**Immediate early response 3-interacting protein 1 (IER3IP1) in Sus scrofa [F1RZY2]**

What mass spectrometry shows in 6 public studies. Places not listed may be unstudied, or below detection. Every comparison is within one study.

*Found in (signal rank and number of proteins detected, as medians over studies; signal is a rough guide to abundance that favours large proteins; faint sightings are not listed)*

stomach pylorus | no. 880 of 3000 (1 study)
proximal colon | no. 1600 of 3500 (1 study)
pancreatic ductal organoids | no. 2800 of 8300 (1 study)
pancreas | no. 2600 of 6900 (1 study)
longissimus dorsi muscle | no. 2500 of 5100 (1 study)
endometrium | no. 3500 of 5100 (1 study)
anterior pituitary cells | no. 4000 of 6400 (1 study)

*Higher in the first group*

6 months vs 0 months old, small-body Lijiang pigs — longissimus dorsi muscle of small-body Lijiang pigs — 1.8-fold (n=3)